Microglial proteome 30 days after controlled cortical impact versus sham in 3-month-old mice

Young male C57BL/6 mice were subjected to controlled cortical impact, a model of focal traumatic brain injury, and received intranasal PBS 48 hours later as a vehicle control. Other mice underwent only a sham scalp incision. One month after surgery, microglia were sorted from the injured-side hemisphere and the two groups were compared.

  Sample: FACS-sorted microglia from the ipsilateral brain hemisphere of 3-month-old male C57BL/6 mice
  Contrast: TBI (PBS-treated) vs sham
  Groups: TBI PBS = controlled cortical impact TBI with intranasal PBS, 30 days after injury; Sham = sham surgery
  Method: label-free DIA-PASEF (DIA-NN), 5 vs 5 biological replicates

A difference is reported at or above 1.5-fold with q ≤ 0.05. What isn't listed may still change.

Of 6160 proteins compared, 2 were higher and none lower in “TBI PBS” than in “Sham”.

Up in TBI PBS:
  Ferritin light chain 1 (Ftl1)	18×, 5/5 agree, q=0.004
  Ferritin heavy chain (Fth1)	9.3×, 5/5 agree, q=0.05

The two ferritin subunits rise strongly in microglia from injured brains, consistent with microglia storing iron released from bleeding at the lesion.